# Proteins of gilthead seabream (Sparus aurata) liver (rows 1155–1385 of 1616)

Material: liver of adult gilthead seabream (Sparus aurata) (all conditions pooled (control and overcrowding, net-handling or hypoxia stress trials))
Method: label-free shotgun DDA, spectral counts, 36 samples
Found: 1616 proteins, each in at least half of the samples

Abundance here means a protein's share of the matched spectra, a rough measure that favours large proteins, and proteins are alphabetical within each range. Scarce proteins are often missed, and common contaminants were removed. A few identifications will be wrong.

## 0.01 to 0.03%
{"gene": "A0A2R2UL06", "name": "Cholesterol 24-hydroxylase"}
{"gene": "A0A671TVX8", "name": "Small ribosomal subunit protein uS15 N-terminal domain-containing protein"}
{"gene": "A0A671TWC6", "name": "C1q domain-containing protein"}
{"gene": "A0A671U2K7", "name": "Carboxylesterase type B domain-containing protein"}
{"gene": "A0A671U4N2", "name": "Apolipoprotein M"}
{"gene": "A0A671U6X0", "name": "Uncharacterized protein"}
{"gene": "A0A671VCQ7", "name": "Histone H1"}
{"gene": "A0A671XUG3", "name": "Endoplasmic reticulum transmembrane protein"}
{"gene": "A0A671Y5V6", "name": "Uncharacterized protein"}
{"gene": "AAMP", "name": "Angio-associated migratory cell protein"}
{"gene": "ACOT11", "name": "Acyl-coenzyme A thioesterase 11"}
{"gene": "ACP2", "name": "Lysosomal acid phosphatase"}
{"gene": "AGO2", "name": "Protein argonaute-2"}
{"gene": "AGPS", "name": "Alkylglycerone-phosphate synthase"}
{"gene": "ALAD", "name": "Delta-aminolevulinic acid dehydratase"}
{"gene": "AMPD2", "name": "AMP deaminase"}
{"gene": "ANK3", "name": "Ankyrin 3"}
{"gene": "ANKFY1", "name": "Ankyrin repeat and FYVE domain containing 1"}
{"gene": "APMAP", "name": "Adipocyte plasma membrane-associated protein"}
{"gene": "apoeb", "name": "Apolipoprotein Eb"}
{"gene": "ARL6IP1", "name": "ADP-ribosylation factor-like 6 interacting protein 1"}
{"gene": "ARPC5", "name": "Actin-related protein 2/3 complex subunit 5"}
{"gene": "ASL", "name": "Argininosuccinate lyase"}
{"gene": "ATAD3A", "name": "ATPase family AAA domain containing 3A"}
{"gene": "ATP5J2", "name": "ATP synthase subunit f"}
{"gene": "ATP6V1H", "name": "V-type proton ATPase subunit H"}
{"gene": "BTF3", "name": "Transcription factor BTF3"}
{"gene": "calcoco2", "name": "SKICH domain-containing protein"}
{"gene": "CAS3", "name": "Caspase-3"}
{"gene": "CDC37", "name": "Hsp90 co-chaperone Cdc37"}
{"gene": "CERS2", "name": "Ceramide synthase 2a"}
{"gene": "cgn", "name": "Cingulin"}
{"gene": "CHKB", "name": "Ethanolamine kinase"}
{"gene": "CLPTM1", "name": "CLPTM1 regulator of GABA type A receptor forward trafficking"}
{"gene": "cnpy2", "name": "Canopy FGF signaling regulator 2"}
{"gene": "CO2", "name": "Cytochrome c oxidase subunit 2"}
{"gene": "COL6A1", "name": "Collagen type VI alpha 1 chain"}
{"gene": "COPS7A", "name": "COP9 constitutive photomorphogenic homolog subunit 7A"}
{"gene": "COPZ2", "name": "Coatomer subunit zeta"}
{"gene": "COQ9", "name": "Ubiquinone biosynthesis protein"}
{"gene": "COX5A", "name": "Cytochrome c oxidase subunit 5A, mitochondrial"}
{"gene": "CPNE3", "name": "Copine-3"}
{"gene": "CPOX", "name": "Oxygen-dependent coproporphyrinogen-III oxidase, mitochondrial"}
{"gene": "CPSF1", "name": "Cleavage and polyadenylation specificity factor subunit 1"}
{"gene": "CRK", "name": "Adapter molecule crk"}
{"gene": "CROT", "name": "Peroxisomal carnitine O-octanoyltransferase"}
{"gene": "CTNNB1", "name": "Catenin (cadherin-associated protein), beta 1"}
{"gene": "CTSB", "name": "Cathepsin B"}
{"gene": "CTSD", "name": "Cathepsin D"}
{"gene": "CYP4V2", "name": "Cytochrome P450 4V2"}
{"gene": "D0VB94", "name": "Protein S100"}
{"gene": "DAB2", "name": "DAB adaptor protein 2"}
{"gene": "DCTN1", "name": "Dynactin subunit 1"}
{"gene": "DDRGK1", "name": "DDRGK domain-containing protein 1"}
{"gene": "DDX1", "name": "ATP-dependent RNA helicase"}
{"gene": "DDX5", "name": "RNA helicase"}
{"gene": "DENND4C", "name": "DENN domain containing 4C"}
{"gene": "DHCR7", "name": "7-dehydrocholesterol reductase"}
{"gene": "DLST", "name": "Dihydrolipoyllysine-residue succinyltransferase component of 2-oxoglutarate dehydrogenase complex, mitochondrial"}
{"gene": "ECI1", "name": "Enoyl-CoA delta isomerase 1, mitochondrial"}
{"gene": "ECI2", "name": "Enoyl-CoA delta isomerase 2"}
{"gene": "EEF1D", "name": "Eukaryotic translation elongation factor 1 delta b (guanine nucleotide exchange protein)"}
{"gene": "EIF1", "name": "Eukaryotic translation initiation factor 1"}
{"gene": "EIF3J", "name": "Eukaryotic translation initiation factor 3 subunit J"}
{"gene": "eif4e1c", "name": "Eukaryotic translation initiation factor 4E family member 1c"}
{"gene": "EIF4E3", "name": "Eukaryotic translation initiation factor 4E family member 3"}
{"gene": "EIF5", "name": "Eukaryotic translation initiation factor 5"}
{"gene": "ELOVL1b", "name": "Elongation of very long chain fatty acids protein 1"}
{"gene": "emilin1a", "name": "Elastin microfibril interfacer 1b"}
{"gene": "ERAP1", "name": "Aminopeptidase"}
{"gene": "ERO1B", "name": "Endoplasmic reticulum oxidoreductase 1 beta"}
{"gene": "EZR", "name": "Ezrin b"}
{"gene": "FABP2", "name": "Cellular retinoic acid-binding protein 1"}
{"gene": "GAMT", "name": "guanidinoacetate N-methyltransferase"}
{"gene": "GBA1", "name": "Glucosylceramidase"}
{"gene": "GCA", "name": "Grancalcin"}
{"gene": "gcshb", "name": "Glycine cleavage system H protein"}
{"gene": "GM2A", "name": "Ganglioside GM2 activator"}
{"gene": "GMPS", "name": "GMP synthase [glutamine-hydrolyzing]"}
{"gene": "GNE", "name": "Bifunctional UDP-N-acetylglucosamine 2-epimerase/N-acetylmannosamine kinase"}
{"gene": "GNPNAT1", "name": "Glucosamine 6-phosphate N-acetyltransferase"}
{"gene": "GOLGA3", "name": "Golgin A3"}
{"gene": "GOLGA4", "name": "Golgin A4"}
{"gene": "HARS1", "name": "histidine--tRNA ligase"}
{"gene": "HBS1L", "name": "HBS1-like protein"}
{"gene": "HEBP2", "name": "Heme binding protein 2"}
{"gene": "HM13", "name": "Histocompatibility (minor) 13"}
{"gene": "HMGB2", "name": "High mobility group protein B2"}
{"gene": "hmgb2b", "name": "High mobility group protein B2"}
{"gene": "HMGCL", "name": "hydroxymethylglutaryl-CoA lyase"}
{"gene": "HMGCS1", "name": "Hydroxymethylglutaryl-CoA synthase"}
{"gene": "hnrnph1", "name": "Heterogeneous nuclear ribonucleoprotein H1"}
{"gene": "hp", "name": "Haptoglobin-like"}
{"gene": "HSPBP1", "name": "Hsp70-binding protein 1"}
{"gene": "IPO4", "name": "Importin 4"}
{"gene": "IPO5", "name": "Karyopherin (importin) beta 3"}
{"gene": "IVD", "name": "Isovaleryl-CoA dehydrogenase, mitochondrial"}
{"gene": "KDSR", "name": "3-dehydrosphinganine reductase"}
{"gene": "KIF13B", "name": "Kinesin family member 13B"}
{"gene": "lgals2b", "name": "Galectin"}
{"gene": "LMNB1", "name": "Lamin B1"}
{"gene": "LOC115566486", "name": "C-type lectin domain family 4 member A-like"}
{"gene": "LOC115566838", "name": "Pentraxin family member"}
{"gene": "LOC115567329", "name": "CKLF-like MARVEL transmembrane domain containing 6"}
{"gene": "LOC115568982", "name": "Plastin-3"}
{"gene": "LOC115569121", "name": "Alpha-2-macroglobulin-like"}
{"gene": "LOC115573164", "name": "Desmoglein 2"}
{"gene": "LOC115575889", "name": "C-factor-like"}
{"gene": "LOC115578451", "name": "RNA helicase"}
{"gene": "LOC115578888", "name": "NTF2-related export protein"}
{"gene": "LOC115579478", "name": "Zgc:136493"}
{"gene": "LOC115583005", "name": "calpain-2"}
{"gene": "LOC115584909", "name": "Sulfotransferase"}
{"gene": "LOC115585719", "name": "Charged multivesicular body protein 4Bb"}
{"gene": "LOC115587217", "name": "Retinol dehydrogenase 12-like"}
{"gene": "LOC115589474", "name": "RNA binding motif protein 4.3"}
{"gene": "LOC115590166", "name": "Zgc:101765"}
{"gene": "LOC115590457", "name": "Ig-like domain-containing protein"}
{"gene": "LOC115591047", "name": "RRM domain-containing protein"}
{"gene": "LOC115591656", "name": "Interferon-induced protein with tetratricopeptide repeats 2-like"}
{"gene": "LOC115592005", "name": "Cytochrome P450, family 2, subfamily AD, polypeptide 3"}
{"gene": "LOC115592637", "name": "Peptidyl-prolyl cis-trans isomerase"}
{"gene": "LOC115593594", "name": "H15 domain-containing protein"}
{"gene": "LOC115596386", "name": "Zinc-binding protein A33-like"}
{"gene": "LOC115597163", "name": "Echinoderm microtubule-associated protein-like 4"}
{"gene": "LOC115597562", "name": "Proteasome subunit alpha type"}
{"gene": "LRRC47", "name": "Leucine rich repeat containing 47"}
{"gene": "LUC7L", "name": "LUC7-like (S. cerevisiae)"}
{"gene": "MACROH2A1", "name": "MacroH2A.1 histone"}
{"gene": "MAPRE1", "name": "Microtubule-associated protein RP/EB family member 1"}
{"gene": "MCCC1", "name": "Methylcrotonoyl-CoA carboxylase subunit alpha, mitochondrial"}
{"gene": "METAP2", "name": "Methionine aminopeptidase 2"}
{"gene": "MGST1", "name": "Microsomal glutathione S-transferase 1"}
{"gene": "MICOS13", "name": "MICOS complex subunit MIC13"}
{"gene": "MRI1", "name": "Methylthioribose-1-phosphate isomerase"}
{"gene": "MTCH2", "name": "Mitochondrial carrier homolog 2"}
{"gene": "Mx1", "name": "Interferon-induced GTP-binding protein Mx"}
{"gene": "NAA50", "name": "N-alpha-acetyltransferase 50"}
{"gene": "NEMF", "name": "Ribosome quality control complex subunit NEMF"}
{"gene": "nherf4b", "name": "NHERF family PDZ scaffold protein 4b"}
{"gene": "NIPSNAP1", "name": "Nipsnap homolog 1 (C. elegans)"}
{"gene": "NOP2", "name": "NOP2 nucleolar protein homolog (yeast)"}
{"gene": "NPC2", "name": "NPC intracellular cholesterol transporter 2"}
{"gene": "NUCKS1", "name": "Nuclear casein kinase and cyclin-dependent kinase substrate 1a"}
{"gene": "NUDC", "name": "Nuclear migration protein nudC"}
{"gene": "NUP205", "name": "Nucleoporin 205"}
{"gene": "OAT", "name": "Ornithine aminotransferase, mitochondrial"}
{"gene": "ODR4", "name": "Protein odr-4 homolog"}
{"gene": "OGDHL", "name": "2-oxoglutarate dehydrogenase complex component E1"}
{"gene": "os9", "name": "Endoplasmic reticulum lectin"}
{"gene": "PARP3", "name": "Poly [ADP-ribose] polymerase"}
{"gene": "PCCB", "name": "Propionyl-CoA carboxylase beta chain, mitochondrial"}
{"gene": "PCMT1", "name": "Protein-L-isoaspartate(D-aspartate) O-methyltransferase"}
{"gene": "pdap1a", "name": "Pdgfa associated protein 1a"}
{"gene": "pdha1a", "name": "Pyruvate dehydrogenase E1 component subunit alpha"}
{"gene": "PGPEP1", "name": "Pyroglutamyl-peptidase I"}
{"gene": "PHGDH", "name": "D-3-phosphoglycerate dehydrogenase"}
{"gene": "pitpnb", "name": "Phosphatidylinositol transfer protein beta isoform"}
{"gene": "PLG", "name": "Plasminogen"}
{"gene": "PNPO", "name": "pyridoxal 5'-phosphate synthase"}
{"gene": "PPA2", "name": "inorganic diphosphatase"}
{"gene": "PPIF", "name": "Peptidyl-prolyl cis-trans isomerase"}
{"gene": "PPM1A", "name": "Protein phosphatase 1A"}
{"gene": "PPP1R37", "name": "Protein phosphatase 1 regulatory subunit 37"}
{"gene": "ppp1r9ala", "name": "Neurabin-1"}
{"gene": "PPP2R2D", "name": "Serine/threonine-protein phosphatase 2A 55 kDa regulatory subunit B"}
{"gene": "PRKCSH", "name": "Glucosidase 2 subunit beta"}
{"gene": "PSMB3", "name": "Proteasome subunit beta"}
{"gene": "PSMB5", "name": "Proteasome subunit beta"}
{"gene": "PSMD5", "name": "26S proteasome non-ATPase regulatory subunit 5"}
{"gene": "PUF60", "name": "Poly-U binding splicing factor b"}
{"gene": "PXMP2", "name": "Peroxisomal membrane protein 2"}
{"gene": "RAB18", "name": "small monomeric GTPase"}
{"gene": "RAB2A", "name": "RAB2A, member RAS oncogene family"}
{"gene": "RABGAP1", "name": "Rab GTPase-activating protein 1"}
{"gene": "ranbp1", "name": "Ran-specific GTPase-activating protein"}
{"gene": "RBP7", "name": "Cellular retinoic acid-binding protein 1"}
{"gene": "RELCH", "name": "RAB11 binding and LisH domain, coiled-coil and HEAT repeat containing"}
{"gene": "rmdn1", "name": "Regulator of microtubule dynamics protein 1"}
{"gene": "RPL22L1", "name": "Large ribosomal subunit protein eL22"}
{"gene": "RPLP2", "name": "Large ribosomal subunit protein P2"}
{"gene": "rps27.1", "name": "40S ribosomal protein S27"}
{"gene": "rps27l", "name": "40S ribosomal protein S27"}
{"gene": "safb", "name": "Scaffold attachment factor B"}
{"gene": "sdcbp2", "name": "Syndecan binding protein (syntenin) 2"}
{"gene": "SDHB", "name": "Succinate dehydrogenase [ubiquinone] iron-sulfur subunit, mitochondrial"}
{"gene": "SEC13", "name": "Protein SEC13 homolog"}
{"gene": "SEC22B", "name": "SEC22 homolog B, vesicle trafficking protein b"}
{"gene": "SEC24D", "name": "SEC24 homolog D, COPII coat complex component"}
{"gene": "SEPTIN9", "name": "Septin 9a"}
{"gene": "SERPINB1", "name": "Leukocyte elastase inhibitor"}
{"gene": "SF3A1", "name": "Splicing factor 3A subunit 1"}
{"gene": "SGTA", "name": "Small glutamine-rich tetratricopeptide repeat-containing protein alpha"}
{"gene": "SH3BGRL3", "name": "SH3 domain-binding glutamic acid-rich-like protein 3"}
{"gene": "si:ch211-286b5.5", "name": "Guanine nucleotide-binding protein subunit gamma"}
{"gene": "SMAP1", "name": "Small ArfGAP 1"}
{"gene": "SNRPD1", "name": "Small nuclear ribonucleoprotein Sm D1"}
{"gene": "SNX4", "name": "Sorting nexin 4"}
{"gene": "SPCS2", "name": "Signal peptidase complex subunit 2"}
{"gene": "sri", "name": "Sorcin-like"}
{"gene": "srsf2a", "name": "Serine and arginine rich splicing factor 2a"}
{"gene": "SSBP1", "name": "Single-stranded DNA-binding protein"}
{"gene": "STAT3", "name": "Signal transducer and activator of transcription"}
{"gene": "STT3B", "name": "Dolichyl-diphosphooligosaccharide--protein glycosyltransferase subunit STT3B"}
{"gene": "SUCLA2", "name": "Succinate--CoA ligase"}
{"gene": "sypl2a", "name": "Synaptophysin-like 2a"}
{"gene": "taf15", "name": "TAF15 RNA polymerase II, TATA box binding protein (TBP)-associated factor"}
{"gene": "TARDBP", "name": "TAR DNA-binding protein 43"}
{"gene": "TGM2", "name": "Protein-glutamine gamma-glutamyltransferase 2"}
{"gene": "TLN2", "name": "Talin 2"}
{"gene": "TMEM38B", "name": "Transmembrane protein 38B"}
{"gene": "TMPO", "name": "Thymopoietin b"}
{"gene": "tomm34", "name": "Translocase of outer mitochondrial membrane 34"}
{"gene": "TSN", "name": "Translin"}
{"gene": "tspan36", "name": "Tetraspanin 36"}
{"gene": "tstd1", "name": "Thiosulfate sulfurtransferase like domain containing 1"}
{"gene": "U2AF1", "name": "U2 small nuclear RNA auxiliary factor 1"}
{"gene": "U2AF2", "name": "Splicing factor U2AF subunit"}
{"gene": "UBE2V2", "name": "Ubiquitin-conjugating enzyme E2 variant 2"}
{"gene": "UGGT2", "name": "UDP-glucose ceramide glucosyltransferase-like 1"}
{"gene": "UQCRFS1", "name": "Cytochrome b-c1 complex subunit Rieske, mitochondrial"}
{"gene": "USP9X", "name": "ubiquitinyl hydrolase 1"}
{"gene": "VAT1", "name": "Vesicle amine transport 1"}
{"gene": "vkorc1", "name": "vitamin-K-epoxide reductase (warfarin-sensitive)"}
{"gene": "VPS26B", "name": "Vacuolar protein sorting 26 homolog B, like"}
{"gene": "WDR12", "name": "Ribosome biogenesis protein WDR12"}
{"gene": "XRN2", "name": "5'-3' exoribonuclease"}
{"gene": "ywhaq", "name": "14-3-3 domain-containing protein"}
{"gene": "zgc:162944", "name": "Zgc:162944"}
{"gene": "zgc:56622", "name": "alcohol dehydrogenase (NADP(+))"}

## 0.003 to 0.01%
{"gene": "SEC24A", "description": "SEC24 homolog A, COPII coat complex component"}